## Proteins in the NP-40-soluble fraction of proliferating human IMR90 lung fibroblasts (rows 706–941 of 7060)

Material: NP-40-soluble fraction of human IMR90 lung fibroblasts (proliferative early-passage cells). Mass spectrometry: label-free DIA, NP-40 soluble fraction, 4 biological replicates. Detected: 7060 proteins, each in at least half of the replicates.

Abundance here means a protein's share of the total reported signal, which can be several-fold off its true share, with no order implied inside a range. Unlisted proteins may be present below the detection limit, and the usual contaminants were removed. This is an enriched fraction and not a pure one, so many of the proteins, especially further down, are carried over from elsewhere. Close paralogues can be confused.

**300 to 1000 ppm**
Actin-related protein 2/3 complex subunit 1A (A0A1W2PNV4); 1-acyl-sn-glycerol-3-phosphate acyltransferase alpha (AGPAT1) [Q99943]; Type-1 angiotensin II receptor-associated protein (AGTRAP) [Q6RW13]; Neuroblast differentiation-associated protein AHNAK (AHNAK) [Q09666]; Apoptosis-inducing factor 1, mitochondrial (AIFM1) [O95831]; Aldehyde dehydrogenase, mitochondrial (ALDH2) [P05091]; Alpha-aminoadipic semialdehyde dehydrogenase (ALDH7A1) [P49419]; Dol-P-Man:Man(5)GlcNAc(2)-PP-Dol alpha-1,3-mannosyltransferase (ALG3) [Q92685]; Aly/REF export factor (ALYREF) [E9PB61]; AP-3 complex subunit sigma-1 (AP3S1) [Q92572]; Apoptosis inhibitor 5 (API5) [Q9BZZ5]; ADP-ribosylation factor GTPase-activating protein 1 (ARFGAP1) [Q8N6T3]; Arginine and glutamate-rich protein 1 (ARGLU1) [Q9NWB6]; Actin-related protein 2/3 complex subunit 3 (ARPC3) [O15145]; V-type proton ATPase catalytic subunit A (ATP6V1A) [P38606]; BAG family molecular chaperone regulator 2 (BAG2) [O95816]; Apoptosis regulator BAX (BAX) [Q07812]; B-cell receptor-associated protein 31 (BCAP31) [P51572]; Biogenesis of lysosome-related organelles complex 1 subunit 1 (BLOC1S1) [P78537]; Voltage-dependent R-type calcium channel subunit alpha-1E (CACNA1E) [Q15878]; Calreticulin (CALR) [P27797]; Chromobox protein homolog 1 (CBX1) [P83916]; CDP-diacylglycerol--inositol 3-phosphatidyltransferase (CDIPT) [O14735]; Cyclin-dependent kinase 1 (CDK1) [P06493]; Ceramide synthase 2 (CERS2) [Q96G23]; Cofilin-2 (CFL2) [Q9Y281]; Cold-inducible RNA-binding protein (CIRBP) [Q14011]; Clathrin heavy chain 1 (CLTC) [Q00610].
CKLF-like MARVEL transmembrane domain-containing protein 3 (CMTM3) [Q96MX0]; Calponin-1 (CNN1) [P51911]; Collagen alpha-1(XII) chain (COL12A1) [Q99715]; Collagen alpha-2(I) chain (COL1A2) [P08123]; Coatomer subunit beta' (COPB2) [P35606]; Coronin-1B (CORO1B) [Q9BR76]; Copine-3 (CPNE3) [O75131]; Cysteine-rich motor neuron 1 protein (CRIM1) [Q9NZV1]; CXXC motif containing zinc binding protein (CZIB) [Q9NWV4]; L-xylulose reductase (DCXR) [Q7Z4W1]; ATP-dependent RNA helicase DDX1 (DDX1) [Q92499]; Dehydrogenase/reductase SDR family member 7 (DHRS7) [Q9Y394]; DnaJ homolog subfamily C member 9 (DNAJC9) [Q8WXX5]; Dual specificity protein phosphatase 3 (DUSP3) [P51452]; Dynein light chain 1, cytoplasmic (DYNLL1) [P63167]; Eukaryotic translation elongation factor 1 epsilon-1 (EEF1E1) [O43324]; Eukaryotic translation initiation factor 3 subunit A (EIF3A) [Q14152]; Eukaryotic translation initiation factor 3 subunit B (EIF3B) [P55884]; Ergosterol biosynthetic protein 28 homolog (ERG28) [Q9UKR5]; Endoplasmic reticulum-Golgi intermediate compartment protein 1 (ERGIC1) [Q969X5]; ERO1-like protein alpha (ERO1A) [Q96HE7]; Eukaryotic peptide chain release factor subunit 1 (ETF1) [P62495]; Electron transfer flavoprotein subunit alpha, mitochondrial (ETFA) [P13804]; Protein FAM3C (FAM3C) [Q92520]; Fatty acid synthase (FASN) [P49327]; Flap endonuclease 1 (FEN1) [P39748]; Fermitin family homolog 2 (FERMT2) [Q96AC1]; Peptidyl-prolyl cis-trans isomerase FKBP11 (FKBP11) [Q9NYL4].
Ferritin heavy chain (FTH1) [P02794]; Ferritin light chain (FTL) [P02792]; Far upstream element-binding protein 1 (FUBP1) [Q96AE4]; Gamma-aminobutyric acid receptor-associated protein-like 2 (GABARAPL2) [P60520]; 1,4-alpha-glucan-branching enzyme (GBE1) [Q04446]; Rab GDP dissociation inhibitor alpha (GDI1) [P31150]; PDZ domain-containing protein GIPC1 (GIPC1) [O14908]; Golgi apparatus protein 1 (GLG1) [Q92896]; Glyoxalase domain-containing protein 4 (GLOD4) [Q9HC38]; Glia maturation factor beta (GMFB) [P60983]; Guanine nucleotide-binding protein G(i) subunit alpha-2 (GNAI2) [P04899]; Guanine nucleotide-binding protein G(s) subunit alpha isoforms XLas (GNAS) [Q5JWF2]; Guanine nucleotide-binding protein G(I)/G(S)/G(O) subunit gamma-5 (GNG5) [P63218]; Glutathione reductase, mitochondrial (GSR) [P00390]; Glutathione S-transferase Mu 3 (GSTM3) [P21266]; Histone H4 (H4C1) [P62805]; Vigilin (HDLBP) [Q00341]; Adenosine 5'-monophosphoramidase HINT2 (HINT2) [Q9BX68]; Hexokinase-1 (HK1) [P19367]; Heterogeneous nuclear ribonucleoprotein M (HNRNPM) [P52272]; 3-hydroxyacyl-CoA dehydrogenase type-2 (HSD17B10) [Q99714]; Isoleucine--tRNA ligase, cytoplasmic (IARS1) [P41252]; Importin-9 (IPO9) [Q96P70]; Jupiter microtubule associated homolog 1 (JPT1) [Q9UK76]; 3-ketodihydrosphingosine reductase (KDSR) [K7ERC8]; Far upstream element-binding protein 2 (KHSRP) [Q92945]; Leukotriene A-4 hydrolase (LTA4H) [P09960]; Microtubule-associated protein 1 light chain 3 alpha (MAP1LC3A) [Q9H492].
Myristoylated alanine-rich C-kinase substrate (MARCKS) [P29966]; Methionine adenosyltransferase 2 subunit beta (MAT2B) [Q9NZL9]; DNA replication licensing factor MCM2 (MCM2) [P49736]; NAD-dependent malic enzyme, mitochondrial (ME2) [P23368]; LRP chaperone MESD (MESD) [Q14696]; 3-mercaptopyruvate sulfurtransferase (MPST) [P25325]; Large ribosomal subunit protein bL19m (MRPL19) [P49406]; Large ribosomal subunit protein uL23m (MRPL23) [Q16540]; C-1-tetrahydrofolate synthase, cytoplasmic (MTHFD1) [P11586]; N-alpha-acetyltransferase 10 (NAA10) [P41227]; Sialidase-1 (NEU1) [Q99519]; Sterol-4-alpha-carboxylate 3-dehydrogenase, decarboxylating (NSDHL) [Q15738]; Diphosphoinositol polyphosphate phosphohydrolase 3-beta (NUDT11) [Q96G61]; Oligosaccharyltransferase complex subunit OSTC (OSTC) [Q9NRP0]; Platelet-activating factor acetylhydrolase IB subunit alpha2 (PAFAH1B2) [P68402]; Serine/threonine-protein kinase PAK 2 (PAK2) [Q13177]; Parkinson disease protein 7 (PARK7) [Q99497]; Poly [ADP-ribose] polymerase 1 (PARP1) [P09874]; Peptide deformylase, mitochondrial (PDF) [Q9HBH1]; PDZ and LIM domain protein 4 (PDLIM4) [P50479]; Xaa-Pro dipeptidase (PEPD) [P12955]; Prefoldin subunit 1 (PFDN1) [O60925]; Phosphoglycerate mutase 1 (PGAM1) [P18669]; 6-phosphogluconolactonase (PGLS) [O95336]; Phosphoglucomutase-1 (PGM1) [P36871]; Phosphopentomutase (PGM2) [Q96G03]; Presequence protease, mitochondrial (PITRM1) [Q5JRX3]; Putative phospholipase B-like 2 (PLBD2) [Q8NHP8].
Procollagen-lysine,2-oxoglutarate 5-dioxygenase 1 (PLOD1) [Q02809]; Multifunctional procollagen lysine hydroxylase and glycosyltransferase LH3 (PLOD3) [O60568]; Mitochondrial-processing peptidase subunit alpha (PMPCA) [Q10713]; Purine nucleoside phosphorylase (PNP) [P00491]; GDP-fucose protein O-fucosyltransferase 1 (POFUT1) [Q9H488]; Inorganic pyrophosphatase (PPA1) [Q15181]; Protein phosphatase methylesterase 1 (PPME1) [Q9Y570]; Serine/threonine-protein phosphatase 5 (PPP5C) [P53041]; Lysosomal Pro-X carboxypeptidase (PRCP) [P42785]; cAMP-dependent protein kinase type II-alpha regulatory subunit (PRKAR2A) [P13861]; Paired mesoderm homeobox protein 1 (PRRX1) [P54821]; Phosphoserine phosphatase (PSPH) [P78330]; Prostaglandin reductase 1 (PTGR1) [Q14914]; Parathymosin (PTMS) [P20962]; Serine/threonine-protein phosphatase 2A activator (PTPA) [A0A804CD06]; Ras-related protein Rab-3D (RAB3D) [O95716]; Prenylated Rab acceptor protein 1 (RABAC1) [Q9UI14]; Ran GTPase-activating protein 1 (RANGAP1) [P46060]; Small ribosomal subunit protein uS9 (RPS16) [P62249]; Small ribosomal subunit protein uS3 (RPS3) [P23396]; Ribonucleoside-diphosphate reductase subunit M2 (RRM2) [P31350]; RNA transcription, translation and transport factor protein (RTRAF) [Q9Y224]; Secretory carrier-associated membrane protein 4 (SCAMP4) [Q969E2]; Lysosome membrane protein 2 (SCARB2) [Q14108]; Stromal cell-derived factor 2-like protein 1 (SDF2L1) [Q9HCN8]; Succinate dehydrogenase [ubiquinone] iron-sulfur subunit, mitochondrial (SDHB) [P21912]; Signal peptidase complex catalytic subunit SEC11A (SEC11A) [P67812]; Protein transport protein Sec24D (SEC24D) [O94855].
Protein transport protein Sec31A (SEC31A) [D6REX3]; Serpin B6 (SERPINB6) [A0A024QZX5]; Splicing factor 3A subunit 3 (SF3A3) [Q12874]; Splicing factor 3B subunit 3 (SF3B3) [Q15393]; Endophilin-B1 (SH3GLB1) [Q9Y371]; Mitochondrial 2-oxoglutarate/malate carrier protein (SLC25A11) [Q02978]; Zinc transporter 7 (SLC30A7) [Q8NEW0]; Solute carrier family 49 member 4 (SLC49A4) [Q96SL1]; Staphylococcal nuclease domain-containing protein 1 (SND1) [Q7KZF4]; U1 small nuclear ribonucleoprotein A (SNRPA) [P09012]; Snurportin-1 (SNUPN) [O95149]; Sorting nexin-12 (SNX12) [Q9UMY4]; Spectrin alpha chain, non-erythrocytic 1 (SPTAN1) [Q13813]; Serine/arginine-rich splicing factor 11 (SRSF11) [Q05519]; Lupus La protein (SSB) [P05455]; Signal transducer and activator of transcription 1-alpha/beta (STAT1) [P42224]; Dolichyl-diphosphooligosaccharide--protein glycosyltransferase subunit STT3A (STT3A) [P46977]; Succinate--CoA ligase [GDP-forming] subunit beta, mitochondrial (SUCLG2) [Q96I99]; Tubulin-specific chaperone A (TBCA) [O75347]; Fructose-2,6-bisphosphatase TIGAR (TIGAR) [Q9NQ88]; TIP41-like protein (TIPRL) [O75663]; Transmembrane emp24 domain-containing protein 4 (TMED4) [Q7Z7H5]; Transmembrane protein 14C (TMEM14C) [Q9P0S9]; Transmembrane protein 214 (TMEM214) [Q6NUQ4]; Transmembrane protein 43 (TMEM43) [Q9BTV4]; Transcription intermediary factor 1-beta (TRIM28) [Q13263]; TSC22 domain family protein 2 (TSC22D2) [O75157]; Thiosulfate sulfurtransferase (TST) [Q16762].
Protein tweety homolog 3 (TTYH3) [Q9C0H2]; Twinfilin-1 (TWF1) [Q12792]; Twinfilin-2 (TWF2) [Q6IBS0]; Thymidylate synthase (TYMS) [P04818]; UDP-N-acetylhexosamine pyrophosphorylase (UAP1) [Q16222]; NEDD8-conjugating enzyme Ubc12 (UBE2M) [P61081]; UDP-glucose:glycoprotein glucosyltransferase 1 (UGGT1) [Q9NYU2]; UTP--glucose-1-phosphate uridylyltransferase (UGP2) [Q16851]; Cytochrome b-c1 complex subunit 7 (UQCRB) [P14927]; Vesicle-associated membrane protein 7 (VAMP7) [P51809]; Vasorin (VASN) [Q6EMK4]; Protein N-lysine methyltransferase METTL21D (VCPKMT) [Q9H867]; Exportin-1 (XPO1) [O14980]; Tyrosine--tRNA ligase, cytoplasmic (YARS1) [P54577]; 14-3-3 protein theta (YWHAQ) [P27348]; CAAX prenyl protease 1 homolog (ZMPSTE24) [O75844]; BUB3-interacting and GLEBS motif-containing protein ZNF207 (ZNF207) [O43670]; Zyxin (ZYX) [Q15942].

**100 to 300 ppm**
Mth938 domain-containing protein (AAMDC) [Q9H7C9]; Alpha-centractin (ACTR1A) [P61163]; Actin-related protein 3 (ACTR3) [P61158]; Adenosine kinase (ADK) [P55263]; Coatomer subunit delta (ARCN1) [P48444]; Atlastin-3 (ATL3) [Q6DD88]; ATP synthase F(1) complex subunit delta, mitochondrial (ATP5F1D) [P30049]; Biliverdin reductase A (BLVRA) [P53004]; Calpain-1 catalytic subunit (CAPN1) [P07384]; Small ribosomal subunit protein mS37 (CHCHD1) [Q96BP2]; Collagen alpha-1(XIII) chain (COL13A1) [Q5TAT6]; Exportin-2 (CSE1L) [P55060]; Transmembrane reductase CYB561D2 (CYB561D2) [O14569]; Probable ATP-dependent RNA helicase DDX6 (DDX6) [P26196]; Exosome complex component RRP43 (EXOSC8) [Q96B26]; Frizzled-7 (FZD7) [O75084]; Histone H2B type F-S (H2BC12L) [P57053]; Importin subunit alpha-4 (KPNA3) [O00505]; Cytosol aminopeptidase (LAP3) [P28838].
Lysosomal acid lipase/cholesteryl ester hydrolase (LIPA) [P38571]; MOB-like protein phocein (MOB4) [Q9Y3A3]; Large ribosomal subunit protein mL49 (MRPL49) [Q13405]; Methionine-R-sulfoxide reductase B2, mitochondrial (MSRB2) [Q9Y3D2]; NADH dehydrogenase [ubiquinone] 1 subunit C2 (NDUFC2) [O95298]; NAD(P) transhydrogenase, mitochondrial (NNT) [Q13423]; Nucleoplasmin-3 (NPM3) [O75607]; Nuclear respiratory factor 1 (NRF1) [Q16656]; 5'-nucleotidase domain-containing protein 2 (NT5DC2) [Q9H857]; 5'-nucleotidase (NT5E) [P21589]; PEST proteolytic signal-containing nuclear protein (PCNP) [Q8WW12]; Peroxisomal membrane protein 11B (PEX11B) [O96011]; Glycogen phosphorylase, liver form (PYGL) [P06737]; Ras-related protein Rab-21 (RAB21) [Q9UL25]; Ras-related protein Rap-2b (RAP2B) [P61225]; Oligoribonuclease, mitochondrial (REXO2) [Q9Y3B8]; Small ribosomal subunit protein uS10 (RPS20) [P60866]; Succinate dehydrogenase [ubiquinone] flavoprotein subunit, mitochondrial (SDHA) [P31040]; Endophilin-A2 (SH3GL1) [Q99961].
Mitochondrial adenyl nucleotide antiporter SLC25A24 (SLC25A24) [Q6NUK1]; Sorting nexin-2 (SNX2) [O60749]; Spectrin beta chain, non-erythrocytic 1 (SPTBN1) [Q01082]; Sequestosome-1 (SQSTM1) [Q13501]; Transmembrane 9 superfamily member 2 (TM9SF2) [Q99805]; Heat shock protein 75 kDa, mitochondrial (TRAP1) [Q12931]; Multifunctional methyltransferase subunit TRM112-like protein (TRMT112) [Q9UI30]; U5 small nuclear ribonucleoprotein TSSC4 (TSSC4) [Q9Y5U2]; Elongation factor Tu, mitochondrial (TUFM) [P49411]; Thioredoxin-like protein 1 (TXNL1) [O43396]; Cytochrome b-c1 complex subunit 1, mitochondrial (UQCRC1) [P31930]; Tryptophan--tRNA ligase, cytoplasmic (WARS1) [P23381].